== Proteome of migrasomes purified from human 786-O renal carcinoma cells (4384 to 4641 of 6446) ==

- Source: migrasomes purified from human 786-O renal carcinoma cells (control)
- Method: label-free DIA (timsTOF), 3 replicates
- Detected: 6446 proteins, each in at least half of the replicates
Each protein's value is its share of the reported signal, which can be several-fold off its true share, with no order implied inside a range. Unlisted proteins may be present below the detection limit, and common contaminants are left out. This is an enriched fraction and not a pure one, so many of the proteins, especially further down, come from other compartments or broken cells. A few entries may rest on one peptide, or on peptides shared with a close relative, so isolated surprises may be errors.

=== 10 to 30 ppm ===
Broad substrate specificity ATP-binding cassette transporter ABCG2 (ABCG2); Acylphosphatase-1 (ACYP1); Adipose-secreted signaling protein (ADISSP); UDP-N-acetylglucosamine transferase subunit ALG13 (ALG13); Ankyrin repeat and IBR domain-containing protein 1 (ANKIB1); DNA dC->dU-editing enzyme APOBEC-3B (APOBEC3B); Amphiregulin (AREG); Rho GTPase-activating protein 28 (ARHGAP28); Rho guanine nucleotide exchange factor 11 (ARHGEF11); cAMP-regulated phosphoprotein 19 (ARPP19); Arrestin-C (ARR3); Argininosuccinate lyase (ASL); Autophagy-related protein 16-1 (ATG16L1); V-type proton ATPase subunit D (ATP6V1D).
Phospholipid-transporting ATPase IC (ATP8B1); ATP synthase subunit C lysine N-methyltransferase (ATPSCKMT); Ataxin-2 (ATXN2); UDP-GalNAc:beta-1,3-N-acetylgalactosaminyltransferase 2 (B3GALNT2); Bargin (BARGIN); Bromodomain adjacent to zinc finger domain protein 1A (BAZ1A); Breast carcinoma-amplified sequence 1 (BCAS1); Pre-mRNA-splicing factor SPF27 (BCAS2); B-cell lymphoma/leukemia 10 (BCL10); Bcl-2-associated transcription factor 1 (BCLAF1); Ribosome biogenesis protein BMS1 homolog (BMS1); Bromodomain-containing protein 4 (BRD4); Protein C1orf43 (C1orf43); C1q-related factor (C1QL1/C1QL3/C1QL2).
Complement C1q tumor necrosis factor-related protein 3 (C1QTNF3); C2 domain-containing protein 2 (C2CD2); Calcium/calmodulin-dependent protein kinase type 1 (CAMK1); Calcium/calmodulin-dependent protein kinase kinase 1 (CAMKK1); Coiled-coil domain-containing protein 141 (CCDC141); Coiled-coil domain-containing protein 22 (CCDC22); Coiled-coil domain-containing protein 9B (CCDC9B); G2/mitotic-specific cyclin-B2 (CCNB2); Cell cycle progression protein 1 (CCPG1); Hsp90 co-chaperone Cdc37-like 1 (CDC37L1); Centrosomal protein of 170 kDa (CEP170); Centrosomal protein of 41 kDa (CEP41); Centrosomal protein of 78 kDa (CEP78); Inhibitor of nuclear factor kappa-B kinase subunit alpha (CHUK).
Calsyntenin-1 (CLSTN1); Citramalyl-CoA lyase, mitochondrial (CLYBL); Metal transporter CNNM2 (CNNM2); 4-hydroxybenzoate polyprenyltransferase, mitochondrial (COQ2); Cleavage and polyadenylation specificity factor subunit 2 (CPSF2); Cleavage and polyadenylation specificity factor subunit 6 (CPSF6); Ceramide-1-phosphate transfer protein (CPTP); Casein kinase I isoform gamma-3 (CSNK1G3); Cleavage stimulation factor subunit 3 (CSTF3); Cullin-4B (CUL4B); Cytochrome P450 4F11 (CYP4F11); Dolichyl-diphosphooligosaccharide--protein glycosyltransferase subunit DAD1 (DAD1); Triacylglycerol hydrolase DDHD2 (DDHD2); Probable ATP-dependent RNA helicase DDX52 (DDX52).
Probable ATP-dependent RNA helicase DDX60 (DDX60); Diacylglycerol kinase epsilon (DGKE); Diacylglycerol kinase zeta (DGKZ); DnaJ homolog subfamily C member 1 (DNAJC1); 5-hydroxymethyl-dUMP N-hydrolase (DNPH1); Extracellular matrix protein 1 (ECM1); Eukaryotic translation initiation factor 4E-binding protein 2 (EIF4EBP2); ER membrane protein complex subunit 10 (EMC10); Ephrin type-A receptor 4 (EPHA4); Nuclease EXOG, mitochondrial (EXOG); Fanconi anemia group G protein (FANCG); F-box only protein 7 (FBXO7); F-box only protein 9 (FBXO9); F-box/WD repeat-containing protein 11 (FBXW11).
F-box/WD repeat-containing protein 2 (FBXW2); FYVE, RhoGEF and PH domain-containing protein 4 (FGD4); FAD-dependent oxidoreductase domain-containing protein 2 (FOXRED2); Follistatin-related protein 3 (FSTL3); Guanidinoacetate N-methyltransferase (GAMT); Beta-1,3-galactosyl-O-glycosyl-glycoprotein beta-1,6-N-acetylglucosaminyltransferase (GCNT1); Glycine cleavage system H protein, mitochondrial (GCSH); Lysophospholipase D GDPD1 (GDPD1); Gem-associated protein 6 (GEMIN6); GDNF family receptor alpha-1 (GFRA1); ADP-ribosylation factor-binding protein GGA1 (GGA1); Protein GPR108 (GPR108); Gasdermin-D (GSDMD); GTP-binding protein 2 (GTPBP2).
Host cell factor 1 (HCFC1); HEAT repeat-containing protein 5B (HEATR5B); MTRF1L release factor glutamine methyltransferase (HEMK1); High mobility group protein B3 (HMGB3); 3-hydroxy-3-methylglutaryl-coenzyme A reductase (HMGCR); Non-histone chromosomal protein HMG-17 (HMGN2); Heterogeneous nuclear ribonucleoprotein U-like protein 2 (HNRNPUL2); Intercellular adhesion molecule 5 (ICAM5); Protein-S-isoprenylcysteine O-methyltransferase (ICMT); Interferon-related developmental regulator 2 (IFRD2); Insulin-like growth factor 1 receptor (IGF1R); U3 small nucleolar ribonucleoprotein protein IMP3 (IMP3); Inhibin beta A chain (INHBA); Integrator complex subunit 7 (INTS7).
Importin-11 (IPO11); Immunity-related GTPase family Q protein (IRGQ); Integrin alpha-4 (ITGA4); Intersectin-1 (ITSN1); Junctional adhesion molecule B (JAM2); Junctional cadherin 5-associated protein (JCAD); Katanin p60 ATPase-containing subunit A1 (KATNA1); BTB/POZ domain-containing protein KCTD3 (KCTD3); Protein KTI12 homolog (KTI12); Lymphocyte cytosolic protein 2 (LCP2); Leucine-rich repeat-containing G-protein coupled receptor 4 (LGR4); Lysosomal acid lipase/cholesteryl ester hydrolase (LIPA); Octanoyl-[acyl-carrier-protein]:protein N-octanoyltransferase LIPT2, mitochondrial (LIPT2); Leucine-rich repeat-containing protein 14 (LRRC14).
Core histone macro-H2A.2 (MACROH2A2); Mitogen-activated protein kinase kinase kinase 20 (MAP3K20); Induced myeloid leukemia cell differentiation protein Mcl-1 (MCL1); Mini-chromosome maintenance complex-binding protein (MCMBP); Mediator of RNA polymerase II transcription subunit 28 (MED28); tRNA N(3)-cytidine methyltransferase METTL2B (METTL2B); E3 ubiquitin-protein ligase MIB1 (MIB1); Migration and invasion enhancer 1 (MIEN1); MIF4G domain-containing protein (MIF4GD); Large ribosomal subunit protein mL52 (MRPL52); Myotubularin (MTM1); Myogenesis-regulating glycosidase (MYORG); N-alpha-acetyltransferase 35, NatC auxiliary subunit (NAA35); N-acylethanolamine-hydrolyzing acid amidase (NAAA).
Nuclear distribution protein nudE homolog 1 (NDE1); Protein NDRG3 (NDRG3); Negative elongation factor B (NELFB); NHL repeat-containing protein 2 (NHLRC2); Nidogen-2 (NID2); Nurim (NRM); ADP-ribose pyrophosphatase, mitochondrial (NUDT9); Nucleoporin p54 (NUP54); Nucleoporin p58/p45 (NUP58); NXPE family member 3 (NXPE3); Oxysterol-binding protein-related protein 11 (OSBPL11); Protein mono-ADP-ribosyltransferase PARP16 (PARP16); Protein PAT1 homolog 1 (PATL1); Platelet-derived growth factor subunit B (PDGFB).
3-phosphoinositide-dependent protein kinase 1 (PDPK1); PDZ domain-containing protein 11 (PDZD11); PDZK1-interacting protein 1 (PDZK1IP1); Protein pelota homolog (PELO); Pescadillo homolog (PES1); Peroxisomal biogenesis factor 19 (PEX19); Peroxisomal targeting signal 1 receptor (PEX5); GPI ethanolamine phosphate transferase 1 (PIGN); 1-phosphatidylinositol 4,5-bisphosphate phosphodiesterase delta-3 (PLCD3); DNA polymerase alpha catalytic subunit (POLA1); DNA-directed RNA polymerase II subunit RPB11-a (POLR2J); Protein O-mannosyl-transferase 2 (POMT2); Ribonucleases P/MRP protein subunit POP1 (POP1); Phosphopantothenoylcysteine decarboxylase (PPCDC).
Serine/threonine-protein phosphatase 4 catalytic subunit (PPP4C); DNA primase small subunit (PRIM1); cAMP-dependent protein kinase catalytic subunit beta (PRKACB); Pre-mRNA-splicing factor 38B (PRPF38B); Pre-mRNA-processing factor 39 (PRPF39); PC4 and SFRS1-interacting protein (PSIP1); Paraspeckle component 1 (PSPC1); Putative peptidyl-tRNA hydrolase PTRHD1 (PTRHD1); Pumilio homolog 1 (PUM1); Pumilio homolog 3 (PUM3); KH domain-containing RNA-binding protein QKI (QKI); Queuine tRNA-ribosyltransferase catalytic subunit 1 (QTRT1); mRNA export factor RAE1 (RAE1); Ran-binding protein 3 (RANBP3).
RAS guanyl-releasing protein 2 (RASGRP2); Pre-mRNA-splicing factor RBM22 (RBM22); RNA-binding motif, single-stranded-interacting protein 2 (RBMS2); Tumor necrosis factor receptor superfamily member 19L (RELT); Regulator of G-protein signaling 17 (RGS17); Regulator of G-protein signaling 19 (RGS19); Rhophilin-2 (RHPN2); Ribonuclease H1 (RNASEH1); E3 ubiquitin-protein ligase RNF114 (RNF114); E3 ubiquitin-protein ligase RNF14 (RNF14); Ribosome production factor 2 homolog (RPF2); Sacsin (SACS); Deoxynucleoside triphosphate triphosphohydrolase SAMHD1 (SAMHD1); Sec1 family domain-containing protein 2 (SCFD2).
Protein SCO1 homolog, mitochondrial (SCO1); SEC14-like protein 2 (SEC14L2); Protein transport protein Sec24A (SEC24A); Protein transport protein Sec24D (SEC24D); Sphingosine-1-phosphate phosphatase 1 (SGPP1); SH2 domain-containing protein 4A (SH2D4A); SH3 domain-binding protein 2 (SH3BP2); SH3 and PX domain-containing protein 2B (SH3PXD2B); Sialic acid-binding Ig-like lectin 15 (SIGLEC15); Proton-coupled folate transporter (SLC46A1); Electrogenic sodium bicarbonate cotransporter 1 (SLC4A4); Solute carrier family 66 member 2 (SLC66A2); Sodium/hydrogen exchanger 1 (SLC9A1); Sodium/hydrogen exchanger 8 (SLC9A8).
Mothers against decapentaplegic homolog 3 (SMAD3); SWI/SNF-related matrix-associated actin-dependent regulator of chromatin subfamily A member 1 (SMARCA1); Structural maintenance of chromosomes protein 3 (SMC3); Telomerase-binding protein EST1A (SMG6); Nonsense-mediated mRNA decay factor SMG8 (SMG8); Small integral membrane protein 13 (SMIM13); Survival motor neuron protein (SMN1); Spermine oxidase (SMOX); Protein-lysine N-trimethyltransferase SMYD5 (SMYD5); Sorbin and SH3 domain-containing protein 1 (SORBS1); Spatacsin (SPG11); Sprouty-related, EVH1 domain-containing protein 2 (SPRED2); Serine racemase (SRR); Serrate RNA effector molecule homolog (SRRT).
Cohesin subunit SA-2 (STAG2); Double-stranded RNA-binding protein Staufen homolog 2 (STAU2); SURP and G-patch domain-containing protein 2 (SUGP2); Synaptotagmin-like protein 4 (SYTL4); E3 ubiquitin-protein ligase synoviolin (SYVN1); tRNA (guanosine(18)-2'-O)-methyltransferase TARBP1 (TARBP1); Deoxyribonuclease TATDN3 (TATDN3); Thromboxane-A synthase (TBXAS1); Teneurin-3 (TENM3); THO complex subunit 7 (THOC7); Thymidine kinase 2, mitochondrial (TK2); Transmembrane protein 161B (TMEM161B); Transmembrane protein 222 (TMEM222); Transmembrane protein with metallophosphoesterase domain (TMPPE).
Protein O-mannosyl-transferase TMTC4 (TMTC4); BTB/POZ domain-containing adapter for CUL3-mediated RhoA degradation protein 2 (TNFAIP1); Tumor necrosis factor receptor superfamily member 10D (TNFRSF10D); Target of Myb1 membrane trafficking protein (TOM1); Torsin-2A (TOR2A); Tripeptidyl-peptidase 1 (TPP1); TSC22 domain family protein 4 (TSC22D4); Tetratricopeptide repeat protein 13 (TTC13); Gamma-tubulin complex component 4 (TUBGCP4); Dolichyl-diphosphooligosaccharide--protein glycosyltransferase subunit TUSC3 (TUSC3); Terminal uridylyltransferase 7 (TUT7); Twinkle mtDNA helicase (TWNK); Ubiquitin-associated protein 2-like (UBAP2L); Ubiquitin-conjugating enzyme E2 C (UBE2C).
Ubiquilin-1 (UBQLN1); Ceramide glucosyltransferase (UGCG); UDP-glucose:glycoprotein glucosyltransferase 2 (UGGT2); UL16-binding protein 2 (ULBP2); Protein unc-93 homolog B1 (UNC93B1); U3 small nucleolar RNA-associated protein 18 homolog (UTP18); Something about silencing protein 10 (UTP3); Vacuolar protein sorting-associated protein 37C (VPS37C); Vacuolar protein sorting-associated protein 53 homolog (VPS53); Wings apart-like protein homolog (WAPL); WASH complex subunit 2A (WASHC2A); WD repeat and FYVE domain-containing protein 3 (WDFY3); WD repeat-containing protein 43 (WDR43); Telomerase Cajal body protein 1 (WRAP53).
Pre-mRNA-splicing factor SYF1 (XAB2); Zinc finger CCHC domain-containing protein 3 (ZCCHC3); Palmitoyltransferase ZDHHC13 (ZDHHC13); Palmitoyltransferase ZDHHC3 (ZDHHC3); Zinc finger protein 511 (ZNF511); Zinc finger Ran-binding domain-containing protein 2 (ZRANB2).